dab2ipa (Disabled homolog 2-interacting protein isoform X2), Danio rerio

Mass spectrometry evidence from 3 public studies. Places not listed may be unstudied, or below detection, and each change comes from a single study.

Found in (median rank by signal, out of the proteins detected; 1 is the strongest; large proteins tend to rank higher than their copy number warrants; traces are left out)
* ventricle: rank 3000 of 5000 (1 study)
* embryo: rank 5200 of 7700 (1 study)

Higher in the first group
* zebrafish PAC2 embryonic cell line cultured cells | day 28 (late stationary phase) vs day 4 (early exponential phase) | 1.6x (n=3)
* zebrafish PAC2 embryonic cell line cultured cells | day 18 (early stationary phase) vs day 7 (mid-exponential phase) | 2x (n=3)